Proteins of whole wild-type Caenorhabditis elegans (N2) fed azido-phenylalanine-labelled bacteria, without enrichment (rows 1–281 of 562)

Wild-type N2 worms were fed Escherichia coli grown with azido-phenylalanine (Azf), a phenylalanine analogue. N2 worms lack the engineered mutant phenylalanyl-tRNA synthetase that lets selected cells incorporate Azf. Here total protein from whole animals was analysed directly, without the click-chemistry capture of azide-labelled proteins. It serves as a whole-body reference for cell-selective labelling (BONCAT) experiments that target neurons.

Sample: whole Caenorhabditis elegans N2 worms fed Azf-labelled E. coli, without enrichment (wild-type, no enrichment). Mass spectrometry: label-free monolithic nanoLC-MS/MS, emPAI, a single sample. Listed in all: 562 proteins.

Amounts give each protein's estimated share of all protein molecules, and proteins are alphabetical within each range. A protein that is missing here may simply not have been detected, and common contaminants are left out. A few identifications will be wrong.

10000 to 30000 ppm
- CELE_F49H12.5 (Thioredoxin domain-containing protein) [Q9N5S7]
- iff-2 (Eukaryotic translation initiation factor 5A-2) [Q20751]
- lev-11 (Uncharacterized protein) [A0A0K3AQT4]
- snr-3 (Probable small nuclear ribonucleoprotein Sm D1) [Q10013]
- ttr-2 (Transthyretin-like protein 2) [P34500]
- unc-15 (Paramyosin) [P10567]
- unc-54 (Myosin-4) [P02566]

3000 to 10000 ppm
- act-1 (Actin-1) [P0DM41]
- act-5 (Actin) [O45815]
- adh-1 (Alcohol dehydrogenase 1) [Q17334]
- ahcy-1 (Adenosylhomocysteinase) [P27604]
- ant-1.1 (Adenine Nucleotide Translocator) [O45865]
- arf-3 (ADP-Ribosylation Factor related) [G5EFK4]
- atp-1 (ATP synthase subunit alpha, mitochondrial) [Q9XXK1]
- atp-2 (ATP synthase subunit beta, mitochondrial) [P46561]
- bbln-1 (Bublin coiled-coil protein) [Q18012]
- ben-1 (Tubulin beta chain) [Q18817]
- C39D10.8 (DUF4440 domain-containing protein) [Q95QR7]
- cav-1 (Caveolin-1) [Q94051]
- CELE_E04F6.8 (Cuticle protein) [Q19063]
- CELE_F42A10.5 (Protein CDV3 homolog) [Q20310]
- CELE_F45D11.14 (AAA domain-containing protein) [Q9N5T2]
- CELE_Y62H9A.5 (Conserved secreted protein) [Q9XWS6]
- cytb-5.2 (YTochrome B) [O01816]
- eef-1A.1 (Elongation factor 1-alpha) [P53013]
- eif-3.G (Eukaryotic translation initiation factor 3 subunit G) [Q19706]
- F46H5.3 (Probable arginine kinase F46H5.3) [Q10454]
- fkb-1 (Peptidylprolyl isomerase) [F1LIM6]
- ftt-2 (14-3-3-like protein 2) [Q20655]
- gdh-1 (Glutamate dehydrogenase) [Q23621]
- gpd-2 (Glyceraldehyde-3-phosphate dehydrogenase 2) [P17329]
- grd-10 (GRounDhog (Hedgehog-like family)) [O44471]
- gsp-1 (Serine/threonine-protein phosphatase PP1-alpha) [Q27497]
- gsp-2 (Serine/threonine-protein phosphatase PP1-beta) [P48727]
- hel-1 (Spliceosome RNA helicase DDX39B homolog) [Q18212]
- hprt-1 (Hypoxanthine phosphoribosyltransferase) [Q9NF11]
- hsp-60 (Chaperonin homolog Hsp-60, mitochondrial) [P50140]
- hsp-90 (Heat shock protein 90) [Q18688]
- icd-1 (Transcription factor BTF3 homolog) [Q18885]
- icd-2 (Nascent polypeptide-associated complex subunit alpha) [Q86S66]
- iff-1 (Eukaryotic translation initiation factor 5A) [G1K0V8]
- kin-2 (cAMP-dependent protein kinase regulatory subunit) [P30625]
- kynu-1 (Kynureninase) [Q18026]
- lbp-6 (Fatty acid-binding protein homolog 6) [O01812]
- lec-4 (Galectin) [Q18625]
- lsm-8 (LSM Sm-like protein) [Q95XD4]
- ndub-2 (Probable NADH dehydrogenase [ubiquinone] 1 beta subcomplex subunit 2, mitochondrial) [Q20412]
- nuo-6 (NADH Ubiquinone Oxidoreductase) [Q23098]
- ost-1 (SPARC) [P34714]
- par-5 (14-3-3-like protein 1) [P41932]
- pat-10 (Paralysed Arrest at Two-fold) [G5EF37]
- pccb-1 (Propionyl Coenzyme A Carboxylase Beta subunit) [Q20676]
- pck-1 (Phosphoenolypyruvate CarboxyKinase) [O44906]
- pck-2 (Phosphoenolypyruvate CarboxyKinase) [O02286]
- pdi-2 (Protein disulfide-isomerase 2) [Q17770]
- pud-1.2 (Protein Up-regulated in Daf-2(Gf)) [G5EET8]
- rpl-19 (Large ribosomal subunit protein eL19) [O02639]
- rpl-31 (Large ribosomal subunit protein eL31) [Q9U332]
- rpl-5 (Large ribosomal subunit protein uL18) [P49405]
- rpl-7 (Large ribosomal subunit protein uL30) [O01802]
- rpn-8 (Proteasome Regulatory Particle, Non-ATPase-like) [O61792]
- rps-0 (Small ribosomal subunit protein uS2) [P46769]
- rps-11 (Ribosomal Protein, Small subunit) [Q20206]
- rps-12 (Small ribosomal subunit protein eS12) [P49196]
- rps-15 (Small ribosomal subunit protein uS19) [Q9XVP0]
- rps-22 (Ribosomal Protein, Small subunit) [O17218]
- rps-3A (Small ribosomal subunit protein eS1) [P48154]
- sams-1 (Probable S-adenosylmethionine synthase 1) [O17680]
- sec-61 (Yeast SEC homolog) [O18239]
- sod-1 (Superoxide dismutase [Cu-Zn]) [P34697]
- T28D9.1 (Uncharacterized protein T28D9.1) [Q10020]
- tba-2 (Tubulin alpha-2 chain) [P34690]
- tba-4 (Tubulin alpha chain) [G5EDD4]
- tbb-2 (Tubulin beta-2 chain) [P52275]
- tct-1 (Translationally-controlled tumor protein homolog) [Q93573]
- tnc-2 (Troponin C, isoform 2) [Q09665]
- tomm-22 (Mitochondrial import receptor subunit TOM22 homolog) [O17287]
- tpi-1 (Triosephosphate isomerase) [Q10657]
- ttr-16 (Transthyretin-like protein 16) [P55955]
- ttr-41 (TransThyretin-Related family domain) [Q86NH9]
- ule-3 (Uterine Lumin Expressed/locailized) [Q18947]
- vha-14 (V-type proton ATPase subunit D) [P34462]
- vha-16 (V-type proton ATPase subunit) [Q95YD5]
- vha-9 (Probable V-type proton ATPase subunit F) [Q23680]
- vit-2 (Vitellogenin-2) [P05690]
- vit-3 (Vitellogenin-3) [Q9N4J2]
- vit-4 (Vitellogenin-4) [P18947]
- vit-5 (Vitellogenin-5) [P06125]
- vit-6 (Vitellogenin-6) [P18948]

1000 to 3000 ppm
- 4D656 (Endoplasmic reticulum transmembrane protein) [G5EBI0]
- abcf-1 (ABC transporter, class F) [Q19554]
- abcf-2 (ABC transporter, class F) [G5EFG4]
- acin-1 (ACINus (Mammalian Apoptotic Chromatin condensation Inducer in the Nucleus) homolog) [P91156]
- acs-5 (Fatty Acid CoA Synthetase family) [Q9XWD1]
- adh-5 (Alcohol dehydrogenase class-3) [Q17335]
- adss-1 (Adenylosuccinate synthetase) [P91134]
- alh-8 (Probable methylmalonate-semialdehyde/malonate-semialdehyde dehydrogenase [acylating], mitochondrial) [P52713]
- asp-13 (ASpartyl Protease) [Q22972]
- asp-4 (Aspartic protease 4) [Q21966]
- atn-1 (Alpha-actinin, sarcomeric) [Q9XVU8]
- atp-3 (ATP synthase subunit) [Q7JNG1]
- atp-5 (ATP synthase subunit) [Q17763]
- bcat-1 (Branched-chain-amino-acid aminotransferase, cytosolic) [P54688]
- C05C10.3 (Probable succinyl-CoA:3-ketoacid coenzyme A transferase, mitochondrial) [Q09450]
- C06G3.5 (adenosine deaminase) [H2KYI5]
- C30G12.2 (DeHydrogenases, Short chain) [Q09486]
- C31C9.2 (D-3-phosphoglycerate dehydrogenase) [O17626]
- C32D5.8 (protein-disulfide reductase) [Q65ZJ7]
- calu-1 (CALUmenin (Calcium-binding protein) homolog) [G5EBH7]
- car-1 (Protein LSM14 homolog car-1) [Q9XW17]
- cct-1 (T-complex protein 1 subunit alpha) [P41988]
- cdc-48.1 (Transitional endoplasmic reticulum ATPase homolog 1) [P54811]
- cdc-48.2 (Transitional endoplasmic reticulum ATPase homolog 2) [P54812]
- CELE_D2092.4 (Thioredoxin domain-containing protein) [P91194]
- CELE_F01G4.6 (Phosphate carrier protein, mitochondrial) [G5ECU3]
- CELE_F20D1.3 (Protein Skeletor) [Q93535]
- CELE_F36A2.7 (Cytochrome c oxidase subunit 4) [P90860]
- CELE_F40A3.3 (Phosphatidylethanolamine-binding protein) [A0A0K3ASH2]
- CELE_F42G8.10 (NADH dehydrogenase [ubiquinone] 1 beta subcomplex subunit 11, mitochondrial) [O44509]
- CELE_F48E3.4 (Peptidase S1 domain-containing protein) [Q9GPA1]
- CELE_F49E2.5 (Nucleolar protein 16) [Q20626]
- CELE_F56D5.6 (FK506-binding protein 5-like) [Q20881]
- CELE_F57H12.6 (DUF148 domain-containing protein) [O45097]
- CELE_R05F9.6 (phosphoglucomutase (alpha-D-glucose-1,6-bisphosphate-dependent)) [Q21742]
- CELE_R05H5.3 (protein-disulfide reductase) [Q21763]
- CELE_T02G5.7 (Acetyl-CoA C-acetyltransferase) [Q22101]
- CELE_T03G6.3 (Ectonucleotide pyrophosphatase/phosphodiesterase family member 6) [Q22129]
- CELE_T22F3.3 (Alpha-1,4 glucan phosphorylase) [Q9N5U1]
- CELE_T28D6.6 (Developmentally-regulated GTP-binding protein 1) [G5EGL2]
- CELE_W08E12.7 (Peptidase M24 domain-containing protein) [Q9N5B3]
- CELE_W09C5.8 (Cytochrome c oxidase subunit 4) [Q9U329]
- CELE_W10C8.5 (arginine kinase) [O45011]
- CELE_Y22D7AL.10 (10 kDa heat shock protein, mitochondrial) [Q965Q1]
- CELE_Y71H2AM.5 (Cytochrome oxidase c subunit VIb) [Q9BL34]
- CELE_ZK909.3 (Guanosine-3',5'-bis(diphosphate) 3'-pyrophosphohydrolase MESH1) [O18307]
- cey-1 (C. Elegans Y-box) [O62213]
- cey-2 (C. Elegans Y-box) [P91306]
- cey-3 (C. Elegans Y-box) [P91398]
- cey-4 (C. Elegans Y-box) [G5EDV3]
- cgh-1 (ATP-dependent RNA helicase cgh-1) [Q95YF3]
- chc-1 (Probable clathrin heavy chain 1) [P34574]
- chdp-1 (Calponin homology domain-containing protein) [P91027]
- clec-63 (C-type LECtin) [O45444]
- cpl-1 (Cathepsin L-like) [O45734]
- cpr-4 (Cathepsin B-like cysteine proteinase 4) [P43508]
- cpr-6 (Cathepsin B-like cysteine proteinase 6) [P43510]
- crld-1 (Protein disulfide isomerase crld-1) [Q19267]
- crt-1 (Calreticulin) [P27798]
- cth-2 (Putative cystathionine gamma-lyase 2) [P55216]
- cts-1 (Probable citrate synthase, mitochondrial) [P34575]
- cyc-1 (CYtochrome C) [Q18853]
- cyn-7 (Peptidyl-prolyl cis-trans isomerase 7) [P52015]
- dct-18 (DAF-16/FOXO Controlled, germline Tumor affecting) [O62277]
- dhs-3 (Protein dhs-3) [A5JYX5]
- dhs-9 (DeHydrogenases, Short chain) [Q9N538]
- dnj-2 (DnaJ homolog dnj-2) [Q17433]
- dpy-11 (DumPY: shorter than wild-type) [G5EC91]
- eat-6 (Sodium/potassium-transporting ATPase subunit alpha) [P90735]
- ech-6 (Probable enoyl-CoA hydratase, mitochondrial) [P34559]
- eef-1B.2 (Probable elongation factor 1-beta/1-delta 2) [Q9U2H9]
- eef-2 (Elongation factor 2) [P29691]
- eif-2alpha (Eukaryotic Initiation Factor) [Q9BKU3]
- eif-2gamma (Eukaryotic Initiation Factor) [Q95XR0]
- eif-3.E (Eukaryotic translation initiation factor 3 subunit E) [O61820]
- eif-3.l (Eukaryotic translation initiation factor 3 subunit L) [A0A1N7SYP6]
- emb-8 (NADPH--cytochrome P450 reductase) [Q09590]
- enol-1 (Enolase) [Q27527]
- enpl-1 (Endoplasmin homolog) [Q22235]
- F37C4.5 (Protein F37C4.5) [O44400]
- F53E2.2 (Actin-depolymerizing factor 1, isoforms a/b) [Q07750]
- far-1 (Fatty-acid and retinol-binding protein 1) [P34382]
- fib-1 (rRNA 2'-O-methyltransferase fibrillarin) [Q22053]
- fkb-5 (Peptidylprolyl isomerase) [Q95Q60]
- fkb-6 (Peptidylprolyl isomerase) [O45418]
- ftn-1 (Ferritin) [O16453]
- ftn-2 (Ferritin) [Q9TYS3]
- gas-1 (Probable NADH dehydrogenase [ubiquinone] iron-sulfur protein 2, mitochondrial) [Q93873]
- goa-1 (Guanine nucleotide-binding protein G(o) subunit alpha) [P51875]
- gpi-1 (Glucose-6-phosphate isomerase) [Q7K707]
- gsr-1 (Glutathione reductase, mitochondrial) [Q93379]
- gst-36 (Probable glutathione S-transferase gst-36) [Q09607]
- gstk-1 (Glutathione S-transferase kappa 1) [Q09652]
- gsy-1 (Glycogen [starch] synthase) [Q9U2D9]
- hpd-1 (4-hydroxyphenylpyruvate dioxygenase) [Q22633]
- hrpa-1 (Heterogeneous nuclear ribonucleoprotein A1) [Q22037]
- hrpk-1 (Heterogeneous nuclear ribonucleoprotein K homolog) [P91277]
- hsp-1 (Heat shock protein hsp-1) [P09446]
- hsp-110 (Heat shock protein 110) [Q05036]
- hsp-3 (Heat shock 70 kDa protein C) [P27420]
- hsp-4 (Endoplasmic reticulum chaperone BiP homolog) [P20163]
- hxk-3 (Phosphotransferase) [Q9N4A5]
- icl-1 (Bifunctional glyoxylate cycle protein) [Q10663]
- idh-1 (Isocitrate dehydrogenase) [H9G2T4]
- idha-1 (Probable isocitrate dehydrogenase [NAD] subunit alpha, mitochondrial) [Q93714]
- ifb-2 (Intermediate Filament, B) [M1Z854]
- ifc-1 (Intermediate filament protein ifc-1) [O45168]
- ifc-2 (Intermediate Filament, C) [G8JY94]
- inf-1 (Eukaryotic initiation factor 4A) [P27639]
- ipgm-1 (2,3-bisphosphoglycerate-independent phosphoglycerate mutase) [G5EFZ1]
- kin-19 (Casein kinase I isoform alpha) [P42168]
- lap-2 (Putative aminopeptidase W07G4.4) [Q27245]
- lec-2 (32 kDa GBP) [Q20684]
- lmn-1 (Lamin-1) [Q21443]
- mct-6 (MonoCarboxylate Transporter family) [O17328]
- mec-12 (Tubulin alpha-3 chain) [P91910]
- mel-32 (Serine hydroxymethyltransferase) [P50432]
- mev-1 (Succinate dehydrogenase cytochrome b560 subunit, mitochondrial) [P41956]
- mlc-1 (Myosin regulatory light chain 1) [P19625]
- mlc-3 (Myosin, essential light chain) [P53014]
- mlc-4 (Myosin regulatory light chain) [Q09510]
- moma-1 (MICOS complex subunit MIC27) [Q21154]
- msa-1 (Microfilaria Surface-Associated protein) [P91844]
- msp-32 (Major sperm protein 32) [P53018]
- msra-1 (Methionine Sulfoxide Reductase A) [O02089]
- mtch-1 (MiTochondrial Carrier Homolog) [H2KYJ5]
- mup-2 (Troponin T) [Q27371]
- myo-2 (Myosin-2) [P12845]
- myo-3 (Myosin-3) [P12844]
- nap-1 (Nucleosome Assembly Protein) [Q19007]
- nasp-2 (NASP (Human Nuclear Autoantigenic Sperm Protein) homolog) [O17687]
- ncs-2 (Neuronal calcium sensor 2) [P36609]
- nkb-1 (Sodium/potassium-transporting ATPase subunit beta-1) [Q93235]
- nkb-3 (Probable sodium/potassium-transporting ATPase subunit beta-3) [Q9XUY5]
- nmt-1 (Glycylpeptide N-tetradecanoyltransferase) [Q95ZN7]
- nol-5 (NucleOLar protein) [O45012]
- nol-56 (Nucleolar protein 56) [Q21276]
- nuo-2 (NADH Ubiquinone Oxidoreductase) [Q86NC2]
- ogdh-1 (2-oxoglutarate dehydrogenase, mitochondrial) [O61199]
- ola-1 (Obg-like ATPase 1) [P91917]
- paqr-1 (Progestin and adipoQ receptor-like protein 1) [Q94177]
- pas-4 (Proteasome subunit alpha type-7) [Q95005]
- pas-7 (Proteasome subunit alpha type-3) [Q09583]
- pat-6 (Paralyzed arrest at two-fold protein 6) [O16785]
- pbs-6 (Proteasome subunit beta type-1) [P34286]
- pdhb-1 (Pyruvate dehydrogenase E1 component subunit beta, mitochondrial) [O44451]
- pdi-1 (Protein disulfide-isomerase 1) [Q17967]
- pdi-6 (Protein disulfide-isomerase A6 homolog) [Q11067]
- pes-9 (Patterned Expression Site) [O18000]
- pfkb-1.1 (6-phosphofructo-2-kinase domain-containing protein) [Q9N590]
- prdx-2 (Peroxiredoxin prdx-2) [A0A0K3AUJ9]
- pyk-1 (Pyruvate kinase) [B7WNA0]
- pyp-1 (Inorganic pyrophosphatase 1) [Q18680]
- rab-1 (RAB family) [Q9UAQ6]
- rab-6.2 (Ras-related protein rab-6.2) [Q22782]
- rack-1 (Small ribosomal subunit protein RACK1) [Q21215]
- rnp-4 (RNA-binding protein rnp-4) [Q21832]
- rpia-1 (Probable-ribose 5-phosphate isomerase) [P41994]
- rpl-10a (Large ribosomal subunit protein uL1) [Q9N4I4]
- rpl-17 (Large ribosomal subunit protein uL22) [Q9BL19]
- rpl-22 (Large ribosomal subunit protein eL22) [P52819]
- rpl-6 (Large ribosomal subunit protein eL6) [P47991]
- rpn-7 (26S proteasome non-ATPase regulatory subunit 6) [Q20585]
- rps-13 (Small ribosomal subunit protein uS15) [P51404]
- rps-3 (Small ribosomal subunit protein uS3) [P48152]
- rps-4 (Small ribosomal subunit protein eS4) [Q9N3X2]
- rps-6 (Small ribosomal subunit protein eS6) [Q9NEN6]
- sar-1 (Small COPII coat GTPase SAR1) [Q23445]
- sca-1 (Calcium-transporting ATPase) [Q9XU13]
- sdhb-1 (Succinate dehydrogenase [ubiquinone] iron-sulfur subunit, mitochondrial) [Q09545]
- sgt-1 (Small Glutamine-rich Tetratrico repeat protein) [Q21746]
- suca-1 (Succinate--CoA ligase [ADP-forming] subunit beta, mitochondrial) [P53588]
- tsp-8 (Tetraspanin) [Q19983]
- ttr-51 (TransThyretin-Related family domain) [O62289]
- txl-1 (ThioredoXin-Like) [G5EES9]
- uba-1 (UBA (Human ubiquitin) related) [Q27481]
- ule-1 (Uterine Lumin Expressed/locailized) [X5M5P2]
- ule-2 (Uterine Lumin Expressed/locailized) [Q067X2]
- unc-108 (Ras-related protein Rab-2) [O01577]
- unc-27 (Troponin I 2) [Q9GYF1]
- unc-87 (Protein unc-87) [P37806]
- vdac-1 (Probable voltage-dependent anion-selective channel) [Q21752]
- vha-11 (V-type proton ATPase subunit C) [Q9XXU9]
- vha-12 (V-type proton ATPase subunit B 1) [Q19626]
- vha-13 (V-type proton ATPase catalytic subunit A) [Q9XW92]
- vha-8 (V-type proton ATPase subunit E) [Q95X44]
- vig-1 (VIG (Drosophila Vasa Intronic Gene) ortholog) [H2KYR1]
- vit-1 (Vitellogenin-1) [P55155]
- xpo-1 (EXPOrtin (Nuclear export receptor)) [Q23089]
- Y43F8C.13 (Nucleoside hydrolase) [Q9XWN7]
- ZK1307.1 (Uncharacterized protein ZK1307.1) [Q09359]
- ZK632.4 (Probable mannose-6-phosphate isomerase) [P34650]

Body-wall muscle structural proteins rank near the top: tropomyosin (LEV-11), paramyosin (UNC-15), myosin heavy chain UNC-54 and troponin PAT-10, consistent with muscle making up much of the worm. Vitellogenins VIT-4 and VIT-5 point to yolk-producing adult hermaphrodites, and several transthyretin-like proteins (TTR-2, TTR-16, TTR-41) also rank high. Ribosomal proteins, glycolytic enzymes and mitochondrial ATP synthase are among the abundant housekeeping proteins.